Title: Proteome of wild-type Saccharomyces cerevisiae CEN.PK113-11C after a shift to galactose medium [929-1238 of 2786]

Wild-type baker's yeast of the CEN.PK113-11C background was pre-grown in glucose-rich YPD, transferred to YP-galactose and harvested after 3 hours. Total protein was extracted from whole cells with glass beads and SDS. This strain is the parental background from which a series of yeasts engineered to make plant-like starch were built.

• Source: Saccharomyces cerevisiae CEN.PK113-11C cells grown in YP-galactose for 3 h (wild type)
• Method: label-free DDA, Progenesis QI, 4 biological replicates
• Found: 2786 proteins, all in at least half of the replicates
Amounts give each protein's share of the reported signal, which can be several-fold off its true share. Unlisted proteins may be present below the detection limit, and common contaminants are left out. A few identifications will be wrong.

rank	gene	description	abundance (ppm)
929	CENPK1137D_1570	Taf14p	99
930	CENPK1137D_5120	Aminopeptidase	99
931	CENPK1137D_5243	Sfb3p	99
932	CENPK1137D_4958	Dolichyl-phosphate-mannose--protein mannosyltransferase	99
933	CENPK1137D_1019	Peroxisomal hydratase-dehydrogenase-epimerase	98
934	CENPK1137D_1417	Ree1p	98
935	CENPK1137D_706	Nup2p	98
936	CENPK1137D_5167	37S ribosomal protein S25, mitochondrial	98
937	CENPK1137D_4075	Ggc1p	98
938	CENPK1137D_2167	DNA-directed RNA polymerase subunit beta	98
939	CENPK1137D_575	Glycylpeptide N-tetradecanoyltransferase	98
940	CENPK1137D_1180	phosphoglucomutase (alpha-D-glucose-1,6-bisphosphate-dependent)	98
941	CENPK1137D_2009	Histone H2A	98
942	CENPK1137D_3505	Phosphoacetylglucosamine mutase	97
943	CENPK1137D_2797	Sla2p	97
944	CENPK1137D_3215	6-phosphogluconolactonase-like protein	97
945	CENPK1137D_3788	Nat1p	97
946	CENPK1137D_4115	Ssd1p	97
947	CENPK1137D_5314	6-phosphogluconolactonase-like protein	97
948	CENPK1137D_245	Mevalonate kinase	96
949	CENPK1137D_2677	Ato2p	96
950	CENPK1137D_4926	Ecm15p	96
951	NAT10	RNA cytidine acetyltransferase	96
952	CENPK1137D_2026	Pex11p	96
953	CENPK1137D_4116	sphinganine-1-phosphate aldolase	96
954	CENPK1137D_1461	Rfa3p	95
955	CENPK1137D_1028	Uncharacterized protein	95
956	CENPK1137D_3143	Pbp1p	95
957	CENPK1137D_1913	tRNA pseudouridine synthase 1	95
958	CENPK1137D_3042	Prefoldin subunit 3	95
959	CENPK1137D_1840	YPR148Cp-like protein	94
960	CENPK1137D_4058	Homoaconitase, mitochondrial	94
961	CENPK1137D_4516	Hsp30p	94
962	CENPK1137D_1726	Yme1p	94
963	CENPK1137D_2766	Gor1p	94
964	CENPK1137D_2222	Noc2p	94
965	CENPK1137D_2713	Uncharacterized protein	94
966	AIM41	Altered inheritance of mitochondria protein 41	93
967	CENPK1137D_1241	Bna3p	93
968	CENPK1137D_1785	Signal recognition particle 54 kDa protein	93
969	CENPK1137D_4274	Utp6p	93
970	CENPK1137D_3841	Aminomethyltransferase	93
971	CENPK1137D_2877	Srm1p	93
972	CENPK1137D_1246	YJL055W-like protein	93
973	CENPK1137D_3943	tRNA (guanine(26)-N(2))-dimethyltransferase	92
974	CENPK1137D_3431	Ypt31p	92
975	CENPK1137D_2276	Translation initiation factor eIF2B subunit gamma	92
976	CENPK1137D_4031	Mrpl11p	92
977	CENPK1137D_4424	6-phosphogluconolactonase-like protein	92
978	CENPK1137D_2372	Electron transfer flavoprotein-ubiquinone oxidoreductase	92
979	CENPK1137D_4550	Succinate-semialdehyde dehydrogenase	91
980	CENPK1137D_3879	Mak21p	91
981	CENPK1137D_2557	Pro-apoptotic serine protease NMA111	91
982	CENPK1137D_4310	Kre2p	91
983	CENPK1137D_2266	Sulfurtransferase	91
984	CENPK1137D_5259	aspartyl aminopeptidase	91
985	CENPK1137D_5183	2-oxoglutarate reductase	91
986	CENPK1137D_1634	homocysteine S-methyltransferase	90
987	CENPK1137D_3391	Gcn20p	90
988	CENPK1137D_5121	Om45p	90
989	CENPK1137D_5104	glutathione transferase	90
990	CENPK1137D_2236	Rcn2p	89
991	CENPK1137D_1163	Jen1p	89
992	CENPK1137D_5419	Mitochondrial-processing peptidase subunit alpha	89
993	CENPK1137D_4185	Protein BCP1	89
994	CENPK1137D_3027	Erg25p	89
995	CENPK1137D_579	Yke2p	89
996	CENPK1137D_28	Ypt7p	89
997	CENPK1137D_1651	Mnn9p	88
998	CENPK1137D_418	AMP deaminase	88
999	CENPK1137D_290	Gim5p	88
1000	CENPK1137D_1841	Nce102p	88
1001	CENPK1137D_2126	Restriction of telomere capping protein 1	88
1002	CENPK1137D_4118	Large ribosomal subunit protein mL67	88
1003	CENPK1137D_1767	Signal recognition particle subunit SRP68	88
1004	CENPK1137D_1935	Nab3p	88
1005	CENPK1137D_2248	Malate dehydrogenase	87
1006	CENPK1137D_2542	Small ribosomal subunit protein uS4m	87
1007	CENPK1137D_3937	Ribosomal protein	87
1008	CENPK1137D_1582	Mrp51p	87
1009	CENPK1137D_4149	Large ribosomal subunit protein mL38	86
1010	CENPK1137D_5411	Argininosuccinate lyase	86
1011	CENPK1137D_1093	Ribosome production factor 2 homolog	86
1012	AtSS1	A. thaliana starch synthase 1_At5g24300_Golden gate construct	86
1013	CENPK1137D_3684	CDP-diacylglycerol--serine O-phosphatidyltransferase	86
1014	CENPK1137D_4625	Vesicular-fusion protein SEC18	86
1015	CENPK1137D_5386	Mrp4p	86
1016	CENPK1137D_3715	Tma17p	86
1017	CENPK1137D_1044	Did2p	86
1018	CENPK1137D_3646	1,4-alpha-glucan-branching enzyme	86
1019	CENPK1137D_3333	Emp47p	85
1020	CENPK1137D_1851	Alpha-1,4 glucan phosphorylase	85
1021	CENPK1137D_1825	Spn1p	85
1022	CENPK1137D_3011	Transaldolase	85
1023	CENPK1137D_2674	Ribosome biogenesis protein RLP7	85
1024	CENPK1137D_222	Mrps17p	85
1025	CENPK1137D_3451	Caj1p	85
1026	CENPK1137D_1564	Odc1p	85
1027	CENPK1137D_235	Tsl1p	84
1028	CENPK1137D_3537	E3 ubiquitin-protein ligase	84
1029	CENPK1137D_4506	KRR1 small subunit processome component	84
1030	CENPK1137D_543	mitochondrial processing peptidase	84
1031	CENPK1137D_2511	oxaloacetate tautomerase	84
1032	CENPK1137D_1907	Bms1p	84
1033	CENPK1137D_1687	Mrps16p	84
1034	CENPK1137D_2516	Atp11p	84
1035	CENPK1137D_810	Large ribosomal subunit protein uL29m	83
1036	BNA1	3-hydroxyanthranilate 3,4-dioxygenase	83
1037	CENPK1137D_4949	Bdh1p	83
1038	CENPK1137D_5032	Kre27p	83
1039	CENPK1137D_2845	Small ribosomal subunit protein mS29	83
1040	CENPK1137D_3422	Rsc8p	83
1041	CENPK1137D_54	Large ribosomal subunit protein mL44	83
1042	CENPK1137D_284	Zrc1p	83
1043	CENPK1137D_4769	Sds24p	82
1044	CENPK1137D_5205	2-dehydropantoate 2-reductase	82
1045	CENPK1137D_753	Elongator complex protein 1	82
1046	CENPK1137D_2887	Mms2p	82
1047	CENPK1137D_1441	Dolichyl-phosphate-mannose--protein mannosyltransferase	82
1048	CENPK1137D_1632	YPL067C-like protein	82
1049	CENPK1137D_1864	Pyridoxamine 5'-phosphate oxidase N-terminal domain-containing protein	82
1050	CENPK1137D_2724	Multifunctional methyltransferase subunit trm112	82
1051	CENPK1137D_1691	Coatomer subunit zeta	82
1052	CENPK1137D_1394	Rsm26p	82
1053	CENPK1137D_3906	Golgi apparatus membrane protein TVP23	82
1054	CENPK1137D_37	Lysophospholipase	81
1055	CENPK1137D_836	ATP-dependent RNA helicase DRS1	81
1056	mCherry	Golden gate construct	81
1057	CENPK1137D_156	Nuclear cap-binding protein complex subunit 1	81
1058	CENPK1137D_666	Translation initiation factor eIF2B subunit beta	81
1059	CENPK1137D_3999	Small ribosomal subunit protein mS35	81
1060	CENPK1137D_5134	Ayr1p	81
1061	CENPK1137D_1642	Pdr12p	81
1062	CENPK1137D_2404	Mdy2p	81
1063	CENPK1137D_1435	Vacuolar membrane-associated protein IML1	81
1064	CENPK1137D_872	Vacuolar-sorting protein SNF7	80
1065	CENPK1137D_2125	2-isopropylmalate synthase	80
1066	CENPK1137D_5401	FAD dependent oxidoreductase domain-containing protein	80
1067	CENPK1137D_2268	Nat5p	80
1068	CENPK1137D_3201	MICOS complex subunit	80
1069	CENPK1137D_4717	Arl1p	80
1070	CENPK1137D_18	Transcription elongation factor SPT5	79
1071	CENPK1137D_2060	Casein kinase II subunit beta	79
1072	CENPK1137D_133	Uncharacterized protein	79
1073	CENPK1137D_3565	Ubiquitin carboxyl-terminal hydrolase	78
1074	CENPK1137D_3703	Ubiquitin carboxyl-terminal hydrolase	78
1075	CENPK1137D_1205	Large ribosomal subunit protein bL21m	78
1076	CENPK1137D_4723	Sse2p	78
1077	CENPK1137D_1979	Nucleolar protein 12	78
1078	CENPK1137D_4891	Hek2p	78
1079	MAP2	Methionine aminopeptidase 2	78
1080	CENPK1137D_5038	DNA-directed RNA polymerase II subunit RPB3	78
1081	CENPK1137D_1034	ATP-dependent RNA helicase	78
1082	CENPK1137D_5322	60S ribosomal export protein NMD3	78
1083	CENPK1137D_1369	Cdc11p	78
1084	CENPK1137D_4035	Translation initiation factor eIF2B subunit epsilon	78
1085	CENPK1137D_2594	Kri1p	78
1086	CENPK1137D_3141	Squalene monooxygenase	77
1087	CENPK1137D_3556	DNA damage-inducible protein 1	77
1088	CENPK1137D_3197	Nas6p	77
1089	CENPK1137D_4123	Pro1p	77
1090	MRI1	Methylthioribose-1-phosphate isomerase	77
1091	CENPK1137D_1915	Signal recognition particle subunit SRP72	77
1092	CENPK1137D_5282	non-specific serine/threonine protein kinase	77
1093	CENPK1137D_5102	Irc24p	76
1094	CENPK1137D_1707	methylisocitrate lyase	76
1095	CENPK1137D_2788	Large ribosomal subunit protein mL46	76
1096	CENPK1137D_1909	Cbp3p	75
1097	CENPK1137D_748	Csr1p	75
1098	CENPK1137D_3614	Guanosine-diphosphatase	75
1099	CENPK1137D_5435	Msc7p	75
1100	CENPK1137D_4014	Sly1p	75
1101	CENPK1137D_4324	Puf6p	74
1102	CENPK1137D_3594	Large ribosomal subunit protein uL2m	74
1103	CENPK1137D_71	Sub1p	74
1104	CENPK1137D_1972	Glutathione synthetase	74
1105	CENPK1137D_5218	Glutamine-dependent NAD(+) synthetase	74
1106	CENPK1137D_5395	Protein-lysine N-methyltransferase	74
1107	CENPK1137D_4867	protein-serine/threonine phosphatase	74
1108	CENPK1137D_2092	Thymidylate synthase	74
1109	CENPK1137D_581	Mss51p	74
1110	CENPK1137D_341	serine C-palmitoyltransferase	74
1111	CENPK1137D_1692	Ribosome quality control complex subunit 2	73
1112	CENPK1137D_5434	Ribosome-recycling factor, mitochondrial	73
1113	CENPK1137D_2183	Get4p	73
1114	CENPK1137D_1421	Ent3p	73
1115	CENPK1137D_3348	L1c	73
1116	CENPK1137D_1432	Mitochondrial import inner membrane translocase subunit	73
1117	CENPK1137D_2286	Probable mitochondrial transport protein	73
1118	CENPK1137D_3554	Cox15p	73
1119	CENPK1137D_3023	Tan1p	73
1120	CENPK1137D_123	Utp15p	73
1121	CENPK1137D_380	Tcb3p	72
1122	CENPK1137D_4662	Alpha-aminoadipate reductase	72
1123	CENPK1137D_1236	Mrpl8p	72
1124	CENPK1137D_5425	Mitogen-activated protein kinase	72
1125	CENPK1137D_480	Nyv1p	72
1126	CENPK1137D_4056	5-aminolevulinate synthase, mitochondrial	71
1127	CENPK1137D_2120	Ras1p	71
1128	CENPK1137D_3452	Isd11p	71
1129	CENPK1137D_1315	Peptidyl-prolyl cis-trans isomerase	71
1130	CENPK1137D_1505	mitogen-activated protein kinase kinase	71
1131	CENPK1137D_4481	Leu2p	71
1132	CENPK1137D_908	Yju3p	71
1133	LSM5	LSM complex subunit LSM5	71
1134	CENPK1137D_4307	Alkaline phosphatase	71
1135	CENPK1137D_4095	hydroxyacylglutathione hydrolase	70
1136	CENPK1137D_1081	YKR070Wp-like protein	70
1137	CENPK1137D_112	Ero1p	70
1138	CENPK1137D_2162	Pre-rRNA-processing protein PNO1	70
1139	CENPK1137D_1763	Uncharacterized protein	70
1140	CENPK1137D_1877	Sso1p	70
1141	CENPK1137D_2696	O-acyltransferase	70
1142	CENPK1137D_4596	Rfs1p	70
1143	CENPK1137D_2952	Casein kinase II subunit beta	70
1144	CENPK1137D_623	non-specific serine/threonine protein kinase	70
1145	CENPK1137D_3139	Rbg2p	69
1146	CENPK1137D_3378	Vtc2p	69
1147	CENPK1137D_5068	Djp1p	69
1148	CENPK1137D_4559	Mnn2p	69
1149	CENPK1137D_3174	phosphoserine phosphatase	69
1150	CENPK1137D_5208	Golgi SNAP receptor complex member 1	69
1151	CENPK1137D_4112	Rtt103p	69
1152	CENPK1137D_600	Utp13p	69
1153	CENPK1137D_632	Uncharacterized protein	69
1154	CENPK1137D_854	Ribosome biogenesis protein RLP24	68
1155	CENPK1137D_259	Phosphomevalonate kinase	68
1156	CENPK1137D_4701	Apd1p	68
1157	CENPK1137D_2488	YNL194C-like protein	68
1158	CENPK1137D_191	Small ribosomal subunit protein uS8m	68
1159	EFM5	Protein-lysine N-methyltransferase EFM5	68
1160	CENPK1137D_320	phosphopentomutase	67
1161	CENPK1137D_3481	Aldehyde dehydrogenase 5, mitochondrial	67
1162	CENPK1137D_1389	NADP-dependent oxidoreductase domain-containing protein	67
1163	CENPK1137D_2983	cysteine synthase	67
1164	CENPK1137D_2695	Aim38p	67
1165	CENPK1137D_1850	Kre6p	67
1166	CENPK1137D_2280	Tubulin-specific chaperone A	66
1167	CENPK1137D_277	Bch1p	66
1168	CENPK1137D_3083	Transcription elongation factor Spt6	66
1169	CENPK1137D_1876	Glycogen debranching enzyme	66
1170	CENPK1137D_4431	Thioredoxin	66
1171	CENPK1137D_4956	Protein MAK16	66
1172	CENPK1137D_1682	Vtc3p	65
1173	CENPK1137D_2922	Tif4632p	65
1174	CENPK1137D_967	Ptm1p	65
1175	CENPK1137D_5072	DNA primase	65
1176	CENPK1137D_3194	Smi1p	65
1177	CENPK1137D_1999	Chromosome disjunction protein 3	65
1178	CENPK1137D_1372	Altered inheritance of mitochondria protein 24, mitochondrial	65
1179	CENPK1137D_788	Cdc73p	65
1180	CENPK1137D_302	Tps3p	64
1181	CENPK1137D_1572	Histone H1	64
1182	CENPK1137D_1429	Mnn5p	64
1183	CENPK1137D_3291	ATP-dependent RNA helicase ROK1	64
1184	CENPK1137D_2916	Ubiquitin-conjugating enzyme E2 2	64
1185	CENPK1137D_653	ATP-dependent RNA helicase DBP9	64
1186	CENPK1137D_1252	Mtr4p	64
1187	CENPK1137D_2960	Delta(24(24(1)))-sterol reductase	64
1188	CENPK1137D_1998	Tsr4p	64
1189	CENPK1137D_2175	Pet123p	64
1190	MEU1	S-methyl-5'-thioadenosine phosphorylase	63
1191	CENPK1137D_2780	Atx1p	63
1192	CENPK1137D_4233	Large ribosomal subunit protein uL23m	63
1193	CENPK1137D_3259	Acyl-coenzyme A oxidase	63
1194	CENPK1137D_2036	Erp4p	63
1195	CENPK1137D_4667	Cbp6p	63
1196	CENPK1137D_2119	Crc1p	63
1197	CENPK1137D_2811	Protein URE2	63
1198	CENPK1137D_3833	Gal3p	63
1199	CENPK1137D_4236	Phosphoribosylglycinamide formyltransferase	63
1200	CENPK1137D_4774	Pyc2p	63
1201	CENPK1137D_3691	Cdc53p	63
1202	CENPK1137D_2255	Abp140p	63
1203	CENPK1137D_2860	5'-AMP-activated protein kinase subunit gamma	62
1204	CENPK1137D_3002	Mitochondrial import inner membrane translocase subunit Tim21	62
1205	CENPK1137D_4809	Deoxyuridine 5'-triphosphate nucleotidohydrolase	62
1206	CENPK1137D_3863	coproporphyrinogen oxidase	62
1207	CENPK1137D_1988	Nucleotide exchange factor SIL1	62
1208	CENPK1137D_2141	Leo1p	62
1209	CENPK1137D_3689	Serine/threonine-protein phosphatase	62
1210	CENPK1137D_5163	acetyl-CoA C-acyltransferase	61
1211	CENPK1137D_1106	Ptr2p	61
1212	CENPK1137D_847	Cms1p	61
1213	CENPK1137D_4402	Img1p	61
1214	CENPK1137D_3733	Signal recognition particle subunit SRP14	61
1215	CENPK1137D_5278	Inactive metallocarboxypeptidase ECM14	61
1216	CENPK1137D_1237	Cytochrome c oxidase assembly factor 3	61
1217	CENPK1137D_2258	Pus7p	61
1218	CENPK1137D_1658	Nop4p	61
1219	CENPK1137D_4790	Actin-related protein 2/3 complex subunit	60
1220	CENPK1137D_3682	Yat2p	60
1221	CENPK1137D_758	Ste23p	60
1222	CENPK1137D_1456	Autophagy-related protein 27	60
1223	CENPK1137D_2904	DNA-directed RNA polymerase subunit	60
1224	CENPK1137D_445	Rex2p	60
1225	CENPK1137D_4321	Rsm28p	60
1226	CENPK1137D_1987	Opi10p	60
1227	CENPK1137D_2508	Mdg1p	60
1228	CENPK1137D_2118	Ktr1p	59
1229	CENPK1137D_1207	Endonuclease	59
1230	CENPK1137D_2011	Rcl1p	59
1231	CENPK1137D_3171	ATP-dependent kinase TDA10	59
1232	SDH5	Succinate dehydrogenase assembly factor 2, mitochondrial	59
1233	CENPK1137D_1184	Srp21p	59
1234	CENPK1137D_2720	YNR040W-like protein	59
1235	CENPK1137D_3501	protein-serine/threonine phosphatase	59
1236	CENPK1137D_4205	Lsm6p	59
1237	CENPK1137D_2756	Mrpl10p	59
1238	CENPK1137D_3867	Uroporphyrinogen decarboxylase	59